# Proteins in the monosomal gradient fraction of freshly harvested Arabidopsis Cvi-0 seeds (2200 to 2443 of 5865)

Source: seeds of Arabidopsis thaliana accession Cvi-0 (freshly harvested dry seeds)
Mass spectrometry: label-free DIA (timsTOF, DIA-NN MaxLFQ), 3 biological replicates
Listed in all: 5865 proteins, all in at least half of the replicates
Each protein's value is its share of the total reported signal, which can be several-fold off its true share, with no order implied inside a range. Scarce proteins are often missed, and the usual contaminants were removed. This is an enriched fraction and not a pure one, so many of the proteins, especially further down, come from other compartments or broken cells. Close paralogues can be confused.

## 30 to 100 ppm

| Gene | Accession | Protein |
| --- | --- | --- |
| AAE17 | F4KBF3 | Probable acyl-activating enzyme 17, peroxisomal |
| ABCB28 | Q8LPQ6 | ABC transporter B family member 28 |
| ABCI7 | Q9LQK7 | Protein ABCI7, chloroplastic |
| ACX2 | O65201 | Acyl-coenzyme A oxidase 2, peroxisomal |
| ALDH10A9 | Q9STS1 | Aminoaldehyde dehydrogenase ALDH10A9, peroxisomal |
| ALDH3I1 | Q8W033 | Aldehyde dehydrogenase family 3 member I1, chloroplastic |
| ALF4 | Q84VX3 | Aberrant root formation protein 4 |
| ALPHA/BETA-HYD | Q8LPF5 | Alpha/beta-Hydrolases superfamily protein |
| ANN2 | Q9XEE2 | Annexin D2 |
| APL2 | P55230 | Glucose-1-phosphate adenylyltransferase large subunit 2, chloroplastic |
| APUM4 | Q9SS47 | Pumilio homolog 4 |
| APX1 | Q05431 | L-ascorbate peroxidase 1, cytosolic |
| ARP2 | P22738 | Large ribosomal subunit protein uL3y |
| ARP4 | Q84M92 | Actin-related protein 4 |
| ARP7 | Q8L4Y5 | Actin-related protein 7 |
| At1g04420 | Q8VZ23 | NAD(P)-linked oxidoreductase superfamily protein |
| At1g11905 | Q8L702 | Endoplasmic reticulum transmembrane protein |
| At1g21680 | Q9XI10 | DPP6 N-terminal domain-like protein |
| At1g35220 | F4HYA7 | FAM91 carboxy-terminus protein |
| At1g51540 | Q84VX7 | At1g51540 |
| At1g52780 | F4IEK8 | RING-type E3 ubiquitin transferase |
| At1g62305 | Q6DST3 | At1g62305 |
| At1g70570 | F4I5H7 | Anthranilate phosphoribosyltransferase |
| At1g71691 | Q9SF78 | GDSL esterase/lipase At1g71691 |
| At1g76760 | Q6NPF9 | Thioredoxin Y1, chloroplastic |
| At1g77710 | Q9CA23 | Ubiquitin-fold modifier 1 |
| At1g79720 | Q8RX60 | At1g79720 |
| At2g20360 | Q9SK66 | NADH dehydrogenase [ubiquinone] 1 alpha subcomplex subunit 9, mitochondrial |
| At2g23820 | Q6DBH4 | 5'-deoxynucleotidase |
| At2g25950 | O82808 | At2g25950 |
| At2g36885 | Q8S8F1 | Expressed protein |
| At2g37500 | Q9ZUR7 | Arginine biosynthesis bifunctional protein ArgJ, chloroplastic |
| At2g43945 | F4IT21 | Cysteine sulfinate desulfinase/cysteine desulfurase and related enzymes |
| At3g07010 | Q9M8Z8 | Probable pectate lyase 8 |
| At3g07030 | A0A1I9LSC0 | Alba DNA/RNA-binding protein |
| At3g08680 | Q9C9Y8 | Probable inactive receptor kinase At3g08680 |
| At3g11530 | F4J6B8 | Vacuolar protein sorting 55 (VPS55) family protein |
| At3g13210 | F4JC74 | Crooked neck protein, putative / cell cycle protein |
| At3g17770 | Q494P3 | At3g17770 |
| At3g22220 | Q9LIE1 | HAT transposon superfamily |
| At3g22280 | Q94K91 | Endoplasmic reticulum vesicle transporter protein |
| At4g01130 | Q9M153 | GDSL esterase/lipase At4g01130 |
| At4g01210 | F4JHZ4 | Glycosyl transferase family 1 protein |
| At4g04200 | F4JGB4 | Signal peptidase complex subunit 2 |
| At4g27270/FQR1 | Q6NQE2 | Probable NAD(P)H dehydrogenase (quinone) FQR1-like 1 |
| At4g28480 | O49457 | DNAJ heat shock family protein |
| At4g30880 | F4JR37 | Bifunctional inhibitor/lipid-transfer protein/seed storage 2S albumin superfamily protein |
| At4g38790 | Q8LD89 | ER lumen protein retaining receptor family protein |
| At5g03180 | F4KF77 | RING/U-box superfamily protein |
| At5g06120 | F4K2C1 | ARM repeat superfamily protein |
| At5g11700 | F4JXY6 | Ephrin type-B receptor |
| At5g12190 | Q9FMP4 | Splicing factor 3B subunit 6-like protein |
| At5g21060 | F4K6Y8 | Homoserine dehydrogenase |
| At5g47190/At4g17560 | Q8RXX5 | Large ribosomal subunit protein bL19cy |
| At5g56260 | Q9FH13 | Putative 4-hydroxy-4-methyl-2-oxoglutarate aldolase 3 |
| At5g58410 | Q9FGI1 | E3 ubiquitin-protein ligase listerin |
| ATALBA2 | Q944A2 | Alba DNA/RNA-binding protein |
| ATBET5 | Q9SYB8 | Trafficking protein particle complex subunit |
| ATE1 | Q0WRA3 | ATPase E1 |
| ATSEC23F | F4JUM1 | Protein transport protein SEC23 |
| B''BETA/B''GAMMA | Q5QIT3 | Serine/threonine protein phosphatase 2A regulatory subunit B''beta |
| BSK1 | Q944A7 | Serine/threonine-protein kinase BSK1 |
| BSL1 | Q8L7U5 | Serine/threonine-protein phosphatase BSL1 |
| CATHB1/CATHB2 | F4HVZ1 | Cathepsin B-like protease 1 |
| CBSX6 | Q8GZA4 | CBS domain-containing protein CBSX6 |
| CCD4 | O49675 | Probable carotenoid cleavage dioxygenase 4, chloroplastic |
| CCR1 | Q9S9N9 | Cinnamoyl-CoA reductase 1 |
| CDA1 | O65896 | Cytidine deaminase 1 |
| CM2 | Q9S7H4 | Chorismate mutase 2 |
| COG7 | Q9FGN0 | Conserved oligomeric Golgi complex subunit 7 |
| CSP41B | Q9SA52 | Chloroplast stem-loop binding protein of 41 kDa b, chloroplastic |
| CXE5 | Q9FX94 | Probable carboxylesterase 5 |
| DAAT | Q8L493 | D-amino-acid transaminase, chloroplastic |
| DAPF | Q9LFG2 | Diaminopimelate epimerase, chloroplastic |
| DHAPRD | Q9SCX9 | Glycerol-3-phosphate dehydrogenase [NAD(+)] 1, chloroplastic |
| EIF4B3 | Q9SZP8 | Eukaryotic translation initiation factor 4B3 |
| EMB1441 | Q9LTX7 | Gb|AAF56406.1 |
| EMB1796 | Q9M3A8 | Pentatricopeptide repeat-containing protein At3g49240, mitochondrial |
| EMB2756 | F4HV06 | Transmembrane protein (DUF616) |
| ENGD-2 | F4I3J0 | Obg-like ATPase 1 |
| EXA1 | Q9FMM3 | Protein ESSENTIAL FOR POTEXVIRUS ACCUMULATION 1 |
| EXL1 | Q9C6E4 | Protein EXORDIUM-like 1 |
| EXO70D2 | Q9SYG5 | Exocyst subunit Exo70 family protein |
| F2A19.140 | Q9M314 | AT3g61540/F2A19_140 |
| F3H | Q9S818 | Naringenin,2-oxoglutarate 3-dioxygenase |
| FCLY | P57681 | Farnesylcysteine lyase |
| FER1 | Q39101 | Ferritin-1, chloroplastic |
| FIM1 | Q7G188 | Fimbrin-1 |
| FOLD2 | Q9LHH7 | Bifunctional protein FolD 2 |
| FPS2 | Q43315 | Farnesyl pyrophosphate synthase 2 |
| FTSZ1 | Q42545 | Cell division protein FtsZ homolog 1, chloroplastic |
| FUT1 | Q9SWH5 | Galactoside 2-alpha-L-fucosyltransferase |
| FUT13 | Q9C8W3 | Alpha-(1,4)-fucosyltransferase |
| GAMMA-ADR | Q84K16 | AP-1 complex subunit gamma-1 |
| GAMMACA2 | Q9C6B3 | Gamma carbonic anhydrase 2, mitochondrial |
| GAUT1 | Q9LE59 | Polygalacturonate 4-alpha-galacturonosyltransferase |
| GRF6 | P48349 | 14-3-3-like protein G-BOX factor 14 lambda |
| GSTL3 | Q9LZ06 | Glutathione S-transferase L3 |
| GSTT1 | Q9ZRT5 | Glutathione S-transferase T1 |
| HINT1 | Q8GUN2 | Adenylylsulfatase HINT1 |
| HISN3 | O82782 | 1-(5-phosphoribosyl)-5-[(5-phosphoribosylamino)methylideneamino] imidazole-4-carboxamide isomerase HISN3, chloroplastic |
| HISN8 | Q9C5U8 | Histidinol dehydrogenase, chloroplastic |
| HOP1 | Q9LNB6 | Hsp70-Hsp90 organizing protein 1 |
| IDH5 | Q945K7 | Isocitrate dehydrogenase [NAD] catalytic subunit 5, mitochondrial |
| IMPA1 | Q96321 | Importin subunit alpha-1 |
| IQD29 | A0A1P8B0B7 | Protein IQ-DOMAIN 29 |
| IQD32 | Q9FXI5 | Protein IQ-DOMAIN 32 |
| ISPF | Q9CAK8 | 2-C-methyl-D-erythritol 2,4-cyclodiphosphate synthase, chloroplastic |
| KAT5 | Q570C8 | 3-ketoacyl-CoA thiolase 5, peroxisomal |
| LACS7 | Q8LKS5 | Long chain acyl-CoA synthetase 7, peroxisomal |
| LTP10 | Q9LZV9 | Non-specific lipid-transfer protein 10 |
| LYM2 | O23006 | LysM domain-containing GPI-anchored protein 2 |
| MET1 | Q94BS2 | Protein MET1, chloroplastic |
| MKK1/MKK2 | Q94A06 | Mitogen-activated protein kinase kinase 1 |
| MMG4.12 | F4K4L3 | Eukaryotic aspartyl protease family protein |
| MO3 | Q9FLC2 | Monooxygenase 3 |
| MOS14 | Q8GUL2 | Transportin MOS14 |
| MPPalpha1 | Q9ZU25 | Probable mitochondrial-processing peptidase subunit alpha-1, mitochondrial |
| MRH10.6 | Q9FND0 | Gb|AAD20086.1 |
| NBP35 | Q8H1Q2 | Cytosolic Fe-S cluster assembly factor NBP35 |
| NCER1 | F4HQM3 | Neutral ceramidase 1 |
| NERD | Q9SIV5 | Zinc finger CCCH domain-containing protein 19 |
| NHL3 | Q9FNH6 | NDR1/HIN1-like protein 3 |
| NIP1-2 | Q8LFP7 | Aquaporin NIP1-2 |
| NODGS | F4J9A0 | Nodulin/glutamine synthase-like protein |
| NOP5-2 | Q9MAB3 | Probable nucleolar protein 5-2 |
| NUP133 | F4IGA5 | Nuclear pore complex protein NUP133 |
| NUP155 | F4HXV6 | Nuclear pore complex protein NUP155 |
| PAPP5 | Q84XU2 | Serine/threonine-protein phosphatase 5 |
| PDF1A | Q9FV53 | Peptide deformylase 1A, chloroplastic/mitochondrial |
| PEX22 | Q9LSX7 | Peroxisome biogenesis protein 22 |
| PFD6 | Q2HIK4 | Prefoldin subunit 6 |
| PHS1 | Q9LIB2 | Alpha-glucan phosphorylase 1 |
| PIMT1 | Q42539 | Protein-L-isoaspartate O-methyltransferase 1 |
| PIP1-2 | Q06611 | Aquaporin PIP1-2 |
| PIP2-7 | P93004 | Aquaporin PIP2-7 |
| PIS2/PIS1 | Q8GUK6 | Probable CDP-diacylglycerol--inositol 3-phosphatidyltransferase 2 |
| PMD2 | Q9SHJ6 | Peroxisomal and mitochondrial division factor 2 |
| PME1 | Q43867 | Pectinesterase 1 |
| PME59 | Q9FHN5 | Probable pectinesterase/pectinesterase inhibitor 59 |
| PP2AB1 | Q38821 | Serine/threonine protein phosphatase 2A 55 kDa regulatory subunit B alpha isoform |
| PRF1 | Q42449 | Profilin-1 |
| PRP39 | F4I448 |  |
| PRS2 | Q42583 | Ribose-phosphate pyrophosphokinase 2, chloroplastic |
| PSAF | Q9SHE8 | Photosystem I reaction center subunit III, chloroplastic |
| psbC | P56778 | Photosystem II CP43 reaction center protein |
| PUR7 | P38025 | Phosphoribosylaminoimidazole-succinocarboxamide synthase, chloroplastic |
| PXG4 | Q9CAB7 | Probable peroxygenase 4 |
| RABA1D | Q9SN35 | Ras-related protein RABA1d |
| RABH1C | Q9SMR4 | Ras-related protein RABH1c |
| RAN1 | Q9S7J8 | Copper-transporting ATPase RAN1 |
| RANBP1B | Q8RWG8 | Ran-binding protein 1 homolog b |
| RBCS-2B/RBCS-3B | P10797 | Ribulose bisphosphate carboxylase small subunit 2B, chloroplastic |
| RER3 | Q9C9Z2 | Protein RETICULATA-RELATED 3, chloroplastic |
| RFC3 | Q8VXX4 | Replication factor C subunit 3 |
| RGLG1 | Q9SS90 | E3 ubiquitin-protein ligase RGLG1 |
| RGTB1 | Q84J75 | Geranylgeranyl transferase type-2 subunit beta 1 |
| RNP1 | Q8W034 | Heterogeneous nuclear ribonucleoprotein 1 |
| RPP2E | Q9LUK2 | Large ribosomal subunit protein P2v |
| RPS17 | P16180 | Small ribosomal subunit protein uS17c |
| rps3 | P56798 | Small ribosomal subunit protein uS3c |
| RTNLB5 | O82352 | Reticulon-like protein B5 |
| SAC7 | Q9C5G5 | Phosphoinositide phosphatase SAC7 |
| SBT2.1 | Q9SA75 | Subtilisin-like protease SBT2.1 |
| SCAMP5 | Q9SXA5 | Secretory carrier-associated membrane protein 5 |
| SCPL25 | Q8L9Y0 | Serine carboxypeptidase-like 25 |
| SEC24A | Q9SFU0 | Protein transport protein SEC24 A |
| SGR2 | Q8W5R2 | Phospholipase SGR2 |
| SKD1 | Q9ZNT0 | Protein SUPPRESSOR OF K(+) TRANSPORT GROWTH DEFECT 1 |
| SKS17 | Q8LPS9 | AT5g66920/MUD21_18 |
| SVB | Q9FXB0 | At1g56580/F25P12_18 |
| SYP23/SYP22 | O04378 | Syntaxin-23 |
| T19K24.3 | O48574 | Gb|AAC79135.1 |
| THA2 | Q9FPH3 | Probable low-specificity L-threonine aldolase 2 |
| TIC110 | Q8LPR9 | Protein TIC110, chloroplastic |
| TIC22 | Q9SZB2 | Protein TIC 22, chloroplastic |
| TMK3 | Q9SIT1 | Receptor-like kinase TMK3 |
| TRX2 | Q38879 | Thioredoxin H2 |
| U2B'' | O22922 | U2 small nuclear ribonucleoprotein B'' |
| UBC4 | P42748 | Ubiquitin-conjugating enzyme E2 4 |
| UBP1C/UBP1B/UBP1A | Q9LJH8 | Oligouridylate-binding protein 1C |
| UGT78D4 | Q9LFJ9 | UDP-glycosyltransferase 78D4 |
| UNE2 | Q9C9R9 | At1g78130 |
| VCL1 | Q93VQ0 | Protein VACUOLELESS1 |
| VLN4 | O65570 | Villin-4 |
| VPS11 | Q9SJ40 | Vacuolar protein-sorting-associated protein 11 homolog |
| WDR26 | Q9FNN2 | WD repeat-containing protein 26 homolog |
| WHY1 | Q9M9S3 | Single-stranded DNA-binding protein WHY1, chloroplastic |
| YMF19 | P93303 | ATP synthase protein YMF19 |
| ZW10 | O48626 | Centromere/kinetochore protein zw10 homolog |

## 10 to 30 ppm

| Gene | Accession | Protein |
| --- | --- | --- |
| ACBP2 | Q9STP8 | Acyl-CoA-binding domain-containing protein 2 |
| At1g28350 | F4HWL4 | Tyrosine--tRNA ligase 2, cytoplasmic |
| At1g61065 | Q8W576 | 1,3-beta-glucan synthase component (DUF1218) |
| At1g68220 | Q9C9F7 | Aerobic coproporphyrinogen-III oxidase (DUF1218) |
| At1g78150 | F4IA48 | N-lysine methyltransferase |
| At2g03690 | Q9ZPR0 | Ubiquinone biosynthesis protein COQ4 homolog, mitochondrial |
| At2g24280 | Q93Z34 | Alpha/beta-Hydrolases superfamily protein |
| At3g05070 | Q9MAB2 | At3g05070 |
| At4g05400 | Q9M0V5 | At4g05400 |
| At4g26550 | Q2HIG7 | Vesicle transport protein |
| At4g39680 | O65655 | SAP domain-containing protein |
| At5g03660 | Q940P0 | AT5g03660/F17C15_80 |
| At5g08100 | P50287 | Isoaspartyl peptidase/L-asparaginase 1 |
| At5g18400 | Q8L7Z3 | Anamorsin homolog |
| At5g20160 | F4K455 | Ribosomal protein L7Ae/L30e/S12e/Gadd45 family protein |
| At5g48480 | Q9LV66 | Uncharacterized protein At5g48480 |
| CBSX1 | O23193 | CBS domain-containing protein CBSX1, chloroplastic |
| CHER1 | Q94AN2 | Choline transporter protein 1 |
| CSE | Q9C942 | Caffeoylshikimate esterase |
| CYT1 | O22287 | Mannose-1-phosphate guanylyltransferase 1 |
| DER2.2 | Q9ZS88 | Derlin-2.2 |
| F11F8_41 | Q9C5T6 | At3g09570 |
| FMT | F4J5S1 | Clustered mitochondria protein |
| GALS1 | O22807 | Galactan beta-1,4-galactosyltransferase GALS1 |
| GET3D | Q6DYE4 | ATPase GET3D, chloroplastic |
| GGP1 | Q9M0A7 | Gamma-glutamyl peptidase 1 |
| GLDH | Q9SU56 | L-galactono-1,4-lactone dehydrogenase, mitochondrial |
| GLIP6 | Q9C996 | GDSL esterase/lipase 6 |
| HAG3 | Q93ZR1 | Elongator complex protein 3 |
| HDC1 | Q8RWV9 | Zinc finger CCCH domain protein |
| HSP23.6 | Q96331 | 23.6 kDa heat shock protein, mitochondrial |
| KJC1 | Q9C9P3 | ADP-glucose pyrophosphorylase family protein |
| MBS2 | Q9FFD8 | Protein METHYLENE BLUE SENSITIVITY 2 |
| MOR1 | Q94FN2 | Protein MOR1 |
| NDB2 | Q94BV7 | External alternative NAD(P)H-ubiquinone oxidoreductase B2, mitochondrial |
| OST1A | Q9SFX3 | Dolichyl-diphosphooligosaccharide--protein glycosyltransferase subunit 1A |
| PAE3 | O80731 | Pectin acetylesterase 3 |
| PHYB | P14713 | Phytochrome B |
| PME51 | Q9LXD9 | Probable pectinesterase/pectinesterase inhibitor 51 |
| PRS3 | Q93Z66 | Ribose-phosphate pyrophosphokinase 3, chloroplastic |
| PUR5 | Q05728 | Phosphoribosylformylglycinamidine cyclo-ligase, chloroplastic |
| RFS4 | Q9SYJ4 | Probable galactinol--sucrose galactosyltransferase 4 |
| RH11 | Q8LA13 | DEAD-box ATP-dependent RNA helicase 11 |
| SAT2 | Q8S895 | Serine acetyltransferase 2 |
| TFCA | O04350 | Tubulin-folding cofactor A |
| TOPP8 | O82734 | Serine/threonine-protein phosphatase PP1 isozyme 8 |
| TPS6 | Q94AH8 | Alpha,alpha-trehalose-phosphate synthase [UDP-forming] 6 |
| UBP12 | Q9FPT1 | Ubiquitin C-terminal hydrolase 12 |
| UCH3 | Q8GWE1 | Ubiquitin carboxyl-terminal hydrolase 3 |
| UCR1-1/UCR1-2 | Q94JS0 | Cytochrome b-c1 complex subunit Rieske-1, mitochondrial |
| UGT71B2 | Q9LSY8 | UDP-glycosyltransferase 71B2 |
| VHA-a3 | Q8W4S4 | V-type proton ATPase subunit a3 |
| WAV2 | Q8RXP6 | Alpha/beta hydrolase domain-containing protein WAV2 |
| YKT62/YKT61 | Q9LVM9 | VAMP-like protein YKT62 |